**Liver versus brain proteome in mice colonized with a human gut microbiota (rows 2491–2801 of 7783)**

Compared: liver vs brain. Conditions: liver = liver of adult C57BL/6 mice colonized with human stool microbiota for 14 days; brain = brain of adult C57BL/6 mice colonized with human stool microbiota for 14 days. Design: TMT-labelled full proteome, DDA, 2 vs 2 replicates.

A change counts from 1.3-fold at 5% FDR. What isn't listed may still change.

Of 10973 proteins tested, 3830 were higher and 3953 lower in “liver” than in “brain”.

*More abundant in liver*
symbol	protein	fold	replicates agreeing
Pus10	tRNA pseudouridine synthase Pus10	2.6-fold	2/2
Tle1	Transducin-like enhancer protein 1	2.6-fold	2/2
Adh7	All-trans-retinol dehydrogenase [NAD(+)] ADH7	2.6-fold	2/2
Dhrs1	Dehydrogenase/reductase SDR family member 1	2.6-fold	2/2
Igkv4-58	Immunoglobulin kappa variable 4-58	2.6-fold	2/2
Pid1	PTB-containing, cubilin and LRP1-interacting protein	2.6-fold	2/2
Ammecr1l	AMMECR1-like protein	2.6-fold	2/2
Pex3	Peroxisomal biogenesis factor 3	2.6-fold	2/2
Mtarc1	Mitochondrial amidoxime-reducing component 1	2.6-fold	2/2
Nt5dc1	5'-nucleotidase domain-containing protein 1	2.6-fold	2/2
Nxf3	Nuclear RNA export factor 3	2.6-fold	2/2
Stom	Stomatin	2.6-fold	2/2
Unc93b1	Protein unc-93 homolog B1	2.6-fold	2/2
Cpn1	Carboxypeptidase N catalytic chain	2.5-fold	2/2
Proser2	Proline and serine-rich protein 2	2.5-fold	2/2
Rps29	Small ribosomal subunit protein uS14	2.5-fold	2/2
Glud1	Glutamate dehydrogenase 1, mitochondrial	2.5-fold	2/2
Tpk1	Thiamine pyrophosphokinase 1	2.5-fold	2/2
Cdkn2c	Cyclin-dependent kinase 4 inhibitor C	2.5-fold	2/2
Acaca	Acetyl-CoA carboxylase 1	2.5-fold	2/2
Phka2	Phosphorylase b kinase regulatory subunit alpha, liver isoform	2.5-fold	2/2
Mlx	Max-like protein X	2.5-fold	2/2
Tmem53	Transmembrane protein 53	2.5-fold	2/2
Wdr89	WD repeat-containing protein 89	2.5-fold	2/2
Nudt8	Mitochondrial coenzyme A diphosphatase NUDT8	2.5-fold	2/2
Hmox1	Heme oxygenase 1	2.5-fold	2/2
Mettl27	Methyltransferase-like 27	2.5-fold	2/2
Ang	Angiogenin	2.5-fold	2/2
Hnf1a	Hepatocyte nuclear factor 1-alpha	2.5-fold	2/2
Lmf1	Lipase maturation factor 1	2.5-fold	2/2
P03987	Ig gamma-3 chain C region	2.5-fold	2/2
Shkbp1	SH3KBP1-binding protein 1	2.5-fold	2/2
Depdc7	DEP domain-containing protein 7	2.5-fold	2/2
Tchp	Trichoplein keratin filament-binding protein	2.5-fold	2/2
C1galt1c1	C1GALT1-specific chaperone 1	2.5-fold	2/2
Ethe1	Persulfide dioxygenase ETHE1, mitochondrial	2.5-fold	2/2
Trap1	Heat shock protein 75 kDa, mitochondrial	2.5-fold	2/2
Eef1d	Elongation factor 1-delta	2.5-fold	2/2
Hmgn5	High mobility group nucleosome-binding domain-containing protein 5	2.5-fold	2/2
Npc2	NPC intracellular cholesterol transporter 2	2.5-fold	2/2
Myom2	Myomesin 2	2.5-fold	2/2
Ubl5	Ubiquitin-like protein 5	2.5-fold	2/2
Hmgcs1	Hydroxymethylglutaryl-CoA synthase, cytoplasmic	2.5-fold	2/2
Lactb	Serine beta-lactamase-like protein LACTB, mitochondrial	2.5-fold	2/2
Ces1b	Carboxylic ester hydrolase	2.5-fold	2/2
Pi4k2b	Phosphatidylinositol 4-kinase type 2-beta	2.5-fold	2/2
Slc39a5	Zinc transporter ZIP5	2.5-fold	2/2
Igkv6-15	Immunoglobulin kappa variable 6-15	2.5-fold	2/2
Klhl25	Kelch-like protein 25	2.5-fold	2/2
Ppcs	Phosphopantothenate--cysteine ligase	2.5-fold	2/2
Tmem208	Transmembrane protein 208	2.5-fold	2/2
Sec23a	Protein transport protein Sec23A	2.5-fold	2/2
Rexo1	RNA exonuclease 1 homolog	2.5-fold	2/2
Tgfbi	Transforming growth factor-beta-induced protein ig-h3	2.5-fold	2/2
Pex26	Peroxisome assembly protein 26	2.5-fold	2/2
Pdp2	[Pyruvate dehydrogenase [acetyl-transferring]]-phosphatase 2, mitochondrial	2.5-fold	2/2
Cyp2c66	Cytochrome P450 2C66	2.5-fold	2/2
Micu2	Calcium uptake protein 2, mitochondrial	2.5-fold	2/2
Mix23	Protein MIX23	2.5-fold	2/2
Tasor2	Protein TASOR 2	2.5-fold	2/2
Zfp36l1	mRNA decay activator protein ZFP36L1	2.5-fold	2/2
N4bp2l2	NEDD4-binding protein 2-like 2	2.5-fold	2/2
Cfi	Complement factor I	2.5-fold	2/2
Ifi207	Interferon-activated gene 207	2.5-fold	2/2
Serpinf1	Pigment epithelium-derived factor	2.5-fold	2/2
Mctp2	Multiple C2 and transmembrane domain-containing protein 2	2.5-fold	2/2
Ddx21	Nucleolar RNA helicase 2	2.5-fold	2/2
Agt	Angiotensinogen	2.5-fold	2/2
Lgals8	Galectin-8	2.5-fold	2/2
Serpina6	Corticosteroid-binding globulin	2.5-fold	2/2
Fam83h	Protein FAM83H	2.5-fold	2/2
Ccdc47	PAT complex subunit CCDC47	2.5-fold	2/2
Cyb5b	Cytochrome b5 type B	2.5-fold	2/2
Atp8b1	Phospholipid-transporting ATPase IC	2.5-fold	2/2
Rps26	Small ribosomal subunit protein eS26	2.5-fold	2/2
Eef2	Elongation factor 2	2.5-fold	2/2
Cnpy2	Protein canopy homolog 2	2.5-fold	2/2
Manba	Beta-mannosidase	2.5-fold	2/2
Ca1	Carbonic anhydrase 1	2.5-fold	2/2
Palld	Palladin	2.5-fold	2/2
Hagh	Hydroxyacylglutathione hydrolase, mitochondrial	2.5-fold	2/2
Hdac10	Polyamine deacetylase HDAC10	2.5-fold	2/2
Plek2	Pleckstrin-2	2.5-fold	2/2
Cutc	Copper homeostasis protein cutC homolog	2.5-fold	2/2
Agbl4	Cytosolic carboxypeptidase 6	2.5-fold	2/2
Lysmd3	LysM and putative peptidoglycan-binding domain-containing protein 3	2.5-fold	2/2
Prelp	Prolargin	2.5-fold	2/2
Wwtr1	WW domain-containing transcription regulator protein 1	2.5-fold	2/2
Copg1	Coatomer subunit gamma-1	2.5-fold	2/2
Rnf149	E3 ubiquitin-protein ligase RNF149	2.5-fold	2/2
Flad1	FAD synthase	2.5-fold	2/2
Tpp1	Tripeptidyl-peptidase 1	2.5-fold	2/2
Hebp1	Heme-binding protein 1	2.5-fold	2/2
Mia3	Transport and Golgi organization protein 1 homolog	2.4-fold	2/2
Tmed10	Transmembrane emp24 domain-containing protein 10	2.4-fold	2/2
Hbq1b	Globin d1	2.4-fold	2/2
Edem2	ER degradation-enhancing alpha-mannosidase-like protein 2	2.4-fold	2/2
Dhrsx	Polyprenol dehydrogenase	2.4-fold	2/2
Mccc1	Methylcrotonoyl-CoA carboxylase subunit alpha, mitochondrial	2.4-fold	2/2
Rps14	Small ribosomal subunit protein uS11	2.4-fold	2/2
Mcee	Methylmalonyl-CoA epimerase, mitochondrial	2.4-fold	2/2
Rps21	Small ribosomal subunit protein eS21	2.4-fold	2/2
Lgals3bp	Galectin-3-binding protein	2.4-fold	2/2
Tstd2	Thiosulfate sulfurtransferase/rhodanese-like domain-containing protein 2	2.4-fold	2/2
Echdc1	Ethylmalonyl-CoA decarboxylase	2.4-fold	2/2
Ormdl3	ORM1-like protein 3	2.4-fold	2/2
Ctsf	Cathepsin F	2.4-fold	2/2
Slco1a4	Solute carrier organic anion transporter family member 1A4	2.4-fold	2/2
Clec3b	Tetranectin	2.4-fold	2/2
Alas1	5-aminolevulinate synthase, non-specific, mitochondrial	2.4-fold	2/2
Rps5	Small ribosomal subunit protein uS7	2.4-fold	2/2
Fam210b	Protein FAM210B, mitochondrial	2.4-fold	2/2
Plin5	Perilipin-5	2.4-fold	2/2
Tor1a	Torsin-1A	2.4-fold	2/2
Xpnpep3	Xaa-Pro aminopeptidase 3	2.4-fold	2/2
Fam3a	Protein FAM3A	2.4-fold	2/2
Srp54	Signal recognition particle subunit SRP54	2.4-fold	2/2
Anxa13	Annexin A13	2.4-fold	2/2
Slc66a2	Solute carrier family 66 member 2	2.4-fold	2/2
Col4a3	Collagen alpha-3(IV) chain	2.4-fold	2/2
Tgtp2	T-cell-specific guanine nucleotide triphosphate-binding protein 2	2.4-fold	2/2
Eif2ak2	Interferon-induced, double-stranded RNA-activated protein kinase	2.4-fold	2/2
Slc4a1	Band 3 anion transport protein	2.4-fold	2/2
Pcdh12	Protocadherin-12	2.4-fold	2/2
Tbl2	Transducin beta-like protein 2	2.4-fold	2/2
Rai14	Ankycorbin	2.4-fold	2/2
Tmco1	Calcium load-activated calcium channel	2.4-fold	2/2
Nat8f5	Probable N-acetyltransferase family 8 member 5	2.4-fold	2/2
Nadk	NAD kinase	2.4-fold	2/2
Cyp4f17	Cytochrome P450, family 4, subfamily f, polypeptide 17	2.4-fold	2/2
Ghr	Growth hormone receptor	2.4-fold	2/2
Abhd5	1-acylglycerol-3-phosphate O-acyltransferase ABHD5	2.4-fold	2/2
Farp2	FERM, ARHGEF and pleckstrin domain-containing protein 2	2.4-fold	2/2
Copz1	Coatomer subunit zeta-1	2.4-fold	2/2
Ptgr3	Prostaglandin reductase-3	2.4-fold	2/2
F2	Prothrombin	2.4-fold	2/2
Arhgap42	Rho GTPase-activating protein 42	2.4-fold	2/2
Cdhr5	Cadherin-related family member 5	2.4-fold	2/2
Gfus	GDP-L-fucose synthase	2.4-fold	2/2
R3hdm4	R3H domain-containing protein 4	2.4-fold	2/2
Atpsckmt	ATP synthase subunit C lysine N-methyltransferase	2.4-fold	2/2
Znf462	Zinc finger protein 462	2.4-fold	2/2
Exoc3l1	Exocyst complex component 3-like protein	2.4-fold	2/2
Rpe	Ribulose-phosphate 3-epimerase	2.4-fold	2/2
Gbp9	Guanylate-binding protein 9	2.4-fold	2/2
Gnl3	Guanine nucleotide-binding protein-like 3	2.4-fold	2/2
Fabp4	Fatty acid-binding protein, adipocyte	2.4-fold	2/2
Des	Desmin	2.4-fold	2/2
Dcn	Decorin	2.4-fold	2/2
Gimap6	GTPase IMAP family member 6	2.4-fold	2/2
Abitram	Protein Abitram	2.4-fold	2/2
Tmlhe	Trimethyllysine dioxygenase, mitochondrial	2.4-fold	2/2
Hspd1	60 kDa heat shock protein, mitochondrial	2.4-fold	2/2
Surf4	Surfeit locus protein 4	2.4-fold	2/2
Fxn	Frataxin, mitochondrial	2.4-fold	2/2

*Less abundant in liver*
symbol	protein name	fold	replicates agreeing
Galnt17	Polypeptide N-acetylgalactosaminyltransferase 17	3.1-fold	2/2
Cd9	CD9 antigen	3.1-fold	2/2
Lin7a	Protein lin-7 homolog A	3.1-fold	2/2
Tmed8	Protein TMED8	3.1-fold	2/2
Gm3839	Glyceraldehyde-3-phosphate dehydrogenase	3.1-fold	2/2
Pcdhga11	Protocadherin gamma A11	3.1-fold	2/2
Ap2b1	AP-2 complex subunit beta	3.1-fold	2/2
Amigo1	Amphoterin-induced protein 1	3.1-fold	2/2
Aplp1	Amyloid beta precursor like protein 1	3.1-fold	2/2
Nf1	Neurofibromin	3.1-fold	2/2
Plpp3	Phospholipid phosphatase 3	3.1-fold	2/2
Spata2l	Spermatogenesis-associated protein 2-like protein	3.1-fold	2/2
Hapln4	Hyaluronan and proteoglycan link protein 4	3.1-fold	2/2
Rps6ka5	Ribosomal protein S6 kinase alpha-5	3.1-fold	2/2
Vwa5b1	von Willebrand factor A domain-containing protein 5B1	3.1-fold	2/2
Tmem119	Transmembrane protein 119	3.1-fold	2/2
Shank2	SH3 and multiple ankyrin repeat domains protein 2	3.1-fold	2/2
Slc22a17	Solute carrier family 22 member 17	3.1-fold	2/2
Sp4	Transcription factor Sp4	3.1-fold	2/2
Tsr2	Pre-rRNA-processing protein TSR2 homolog	3.1-fold	2/2
Dok7	Protein Dok-7	3.1-fold	2/2
Gpr137b	Integral membrane protein GPR137B	3.1-fold	2/2
Iqsec3	IQ motif and SEC7 domain-containing protein 3	3.1-fold	2/2
Atp1a4	Sodium/potassium-transporting ATPase subunit alpha-4	3.1-fold	2/2
Atp6v1f	V-type proton ATPase subunit F	3.1-fold	2/2
Tbxa2r	Thromboxane A2 receptor	3.1-fold	2/2
Mapk10	Mitogen-activated protein kinase 10	3.1-fold	2/2
Gpr62	G-protein coupled receptor 62	3.1-fold	2/2
Kcna6	Potassium voltage-gated channel subfamily A member 6	3.1-fold	2/2
Slc44a2	Choline transporter-like protein 2	3.1-fold	2/2
Gas7	Growth arrest-specific protein 7	3.1-fold	2/2
Slc14a1	Urea transporter 1	3.1-fold	2/2
Twf2	Twinfilin-2	3.1-fold	2/2
Pnma8b	PNMA family member 8B	3.1-fold	2/2
Spon1	Spondin-1	3.1-fold	2/2
Rbms3	RNA-binding motif, single-stranded-interacting protein 3	3.1-fold	2/2
Prepl	Prolyl endopeptidase-like	3.1-fold	2/2
Tmcc2	Transmembrane and coiled-coil domains protein 2	3.1-fold	2/2
Lrrc7	Leucine-rich repeat-containing protein 7	3.1-fold	2/2
Spred1	Sprouty-related, EVH1 domain-containing protein 1	3.1-fold	2/2
Lrrc57	Leucine-rich repeat-containing protein 57	3.1-fold	2/2
Ppfia4	Liprin-alpha 4	3.1-fold	2/2
Tpm1	Tropomyosin alpha-1 chain	3.1-fold	2/2
Zdhhc2	Palmitoyltransferase ZDHHC2	3.1-fold	2/2
Exosc4	Exosome complex component RRP41	3.1-fold	2/2
Ptk2b	Protein-tyrosine kinase 2-beta	3.1-fold	2/2
Pura	Transcriptional activator protein Pur-alpha	3.1-fold	2/2
Ptpra	Receptor-type tyrosine-protein phosphatase alpha	3-fold	2/2
Ap2s1	AP-2 complex subunit sigma	3-fold	2/2
Nckipsd	NCK-interacting protein with SH3 domain	3-fold	2/2
Dgkz	Diacylglycerol kinase zeta	3-fold	2/2
Tyro3	Tyrosine-protein kinase receptor TYRO3	3-fold	2/2
Ndel1	Nuclear distribution protein nudE-like 1	3-fold	2/2
Ccdc177	Coiled-coil domain-containing protein 177	3-fold	2/2
Ugt8	2-hydroxyacylsphingosine 1-beta-galactosyltransferase	3-fold	2/2
Maged2	MAGE family member D2	3-fold	2/2
Cdh18	Cadherin 18	3-fold	2/2
Zdhhc8	Palmitoyltransferase ZDHHC8	3-fold	2/2
Hmx3	Homeobox protein HMX3	3-fold	2/2
Flot1	Flotillin-1	3-fold	2/2
Kcnb2	Potassium voltage-gated channel subfamily B member 2	3-fold	2/2
Rasgrp1	RAS guanyl-releasing protein 1	3-fold	2/2
Coprs	Coordinator of PRMT5 and differentiation stimulator	3-fold	2/2
Aida	Axin interactor, dorsalization-associated protein	3-fold	2/2
Cacna1b	Voltage-dependent N-type calcium channel subunit alpha-1B	3-fold	2/2
Nectin1	Nectin-1	3-fold	2/2
Cep76	Centrosomal protein of 76 kDa	3-fold	2/2
Ric8b	Chaperone Ric-8B	3-fold	2/2
Thnsl1	Threonine synthase-like 1	3-fold	2/2
Myrip	Rab effector MyRIP	3-fold	2/2
Elfn2	Protein phosphatase 1 regulatory subunit 29	3-fold	2/2
Hycc2	Hyccin 2	3-fold	2/2
Ccdc59	Thyroid transcription factor 1-associated protein 26	3-fold	2/2
Bcl9	B-cell CLL/lymphoma 9 protein	3-fold	2/2
Slc6a4	Sodium-dependent serotonin transporter	3-fold	2/2
Cntn4	Contactin-4	3-fold	2/2
Sacs	Sacsin	3-fold	2/2
Tmem178a	Transmembrane protein 178A	3-fold	2/2
Xkr4	XK-related protein 4	3-fold	2/2
Ogfrl1	Opioid growth factor receptor-like protein 1	3-fold	2/2
Ywhab	14-3-3 protein beta/alpha	3-fold	2/2
Cyp46a1	Cholesterol 24-hydroxylase	3-fold	2/2
Tubb4b	Tubulin beta-4B chain	3-fold	2/2
Trim67	Tripartite motif-containing protein 67	3-fold	2/2
Trim45	E3 ubiquitin-protein ligase TRIM45	3-fold	2/2
Shisa6	Protein shisa-6	3-fold	2/2
Sptbn4	Spectrin beta chain	3-fold	2/2
Klc2	Kinesin light chain 2	3-fold	2/2
Tusc3	Dolichyl-diphosphooligosaccharide--protein glycosyltransferase subunit TUSC3	3-fold	2/2
Pcdh7	Protocadherin 7	3-fold	2/2
Cdc42bpa	Serine/threonine-protein kinase MRCK alpha	3-fold	2/2
Tanc2	Protein TANC2	3-fold	2/2
Capn10	Calpain-10	3-fold	2/2
Ranbp6	Ran-binding protein 6	3-fold	2/2
Mthfd2l	Bifunctional methylenetetrahydrofolate dehydrogenase/cyclohydrolase 2, mitochondrial	3-fold	2/2
Pcdh8	Protocadherin-8	3-fold	2/2
Hapln3	Hyaluronan and proteoglycan link protein 3	3-fold	2/2
Cdh15	Cadherin-15	3-fold	2/2
Csl	Citrate synthase	3-fold	2/2
Tusc2	Tumor suppressor candidate 2	3-fold	2/2
Ajm1	Apical junction component 1 homolog	3-fold	2/2
Aldh3b1	Aldehyde dehydrogenase family 3 member B1	3-fold	2/2
Pld3	5'-3' exonuclease PLD3	3-fold	2/2
Sarm1	NAD(+) hydrolase SARM1	3-fold	2/2
Clic6	Chloride intracellular channel protein 6	3-fold	2/2
Slc9a1	Sodium/hydrogen exchanger 1	3-fold	2/2
Zwint	Outer kinetochore KNL1 complex subunit ZWINT	3-fold	2/2
Cdh11	Cadherin-11	3-fold	2/2
Trim3	Tripartite motif-containing protein 3	3-fold	2/2
Prkcd	Protein kinase C delta type	3-fold	2/2
Csmd3	CUB and sushi domain-containing protein 3	3-fold	2/2
Adcy3	Adenylate cyclase type 3	3-fold	2/2
Rusc1	AP-4 complex accessory subunit RUSC1	3-fold	2/2
Tcp11l1	T-complex protein 11-like protein 1	3-fold	2/2
Ocrl	Inositol polyphosphate 5-phosphatase OCRL	3-fold	2/2
Dlgap2	Disks large-associated protein 2	3-fold	2/2
Bbs7	BBSome complex member BBS7	3-fold	2/2
Paqr4	Progestin and adipoQ receptor family member 4	3-fold	2/2
Nptx2	Neuronal pentraxin-2	3-fold	2/2
Tmem200a	Transmembrane protein 200A	3-fold	2/2
Rell2	RELT-like protein 2	3-fold	2/2
Add3	Gamma-adducin	2.9-fold	2/2
Ednrb	Endothelin receptor type B	2.9-fold	2/2
Src	Proto-oncogene tyrosine-protein kinase Src	2.9-fold	2/2
Ubxn2b	UBX domain-containing protein 2B	2.9-fold	2/2
Wnk3	Serine/threonine-protein kinase WNK3	2.9-fold	2/2
Nav1	Neuron navigator 1	2.9-fold	2/2
Fam117b	Protein FAM117B	2.9-fold	2/2
S1pr1	Sphingosine 1-phosphate receptor 1	2.9-fold	2/2
Hace1	E3 ubiquitin-protein ligase HACE1	2.9-fold	2/2
Rab5a	Ras-related protein Rab-5A	2.9-fold	2/2
Bbs5	BBSome complex member BBS5	2.9-fold	2/2
Pip5k1b	Phosphatidylinositol 4-phosphate 5-kinase type-1 beta	2.9-fold	2/2
Cotl1	Coactosin-like protein	2.9-fold	2/2
Ercc6l2	DNA excision repair protein ERCC-6-like 2	2.9-fold	2/2
Arfgap1	ADP-ribosylation factor GTPase-activating protein 1	2.9-fold	2/2
Vdac2	Non-selective voltage-gated ion channel VDAC2	2.9-fold	2/2
Zmat4	Zinc finger matrin-type protein 4	2.9-fold	2/2
Cds2	Phosphatidate cytidylyltransferase 2	2.9-fold	2/2
Wnk2	Serine/threonine-protein kinase WNK2	2.9-fold	2/2
Syt4	Synaptotagmin-4	2.9-fold	2/2
Tmem106b	Transmembrane protein 106B	2.9-fold	2/2
Ahnak2	AHNAK nucleoprotein 2	2.9-fold	2/2
Abi2	Abl interactor 2	2.9-fold	2/2
Pdp1	[Pyruvate dehydrogenase [acetyl-transferring]]-phosphatase 1, mitochondrial	2.9-fold	2/2
Rnf214	RING finger protein 214	2.9-fold	2/2
Abca7	ATP-binding cassette sub-family A member 7	2.9-fold	2/2
Nol4	Nucleolar protein 4	2.9-fold	2/2
Kif21a	Kinesin-like protein KIF21A	2.9-fold	2/2
Syt9	Synaptotagmin-9	2.9-fold	2/2
Tmem229a	Transmembrane protein 229A	2.9-fold	2/2
Cfap36	Cilia- and flagella-associated protein 36	2.9-fold	2/2
Mef2d	Myocyte-specific enhancer factor 2D	2.9-fold	2/2
Prpf40b	Pre-mRNA-processing factor 40 homolog B	2.9-fold	2/2
Acyp1	Acylphosphatase-1	2.9-fold	2/2
Gabarapl2	Gamma-aminobutyric acid receptor-associated protein-like 2	2.9-fold	2/2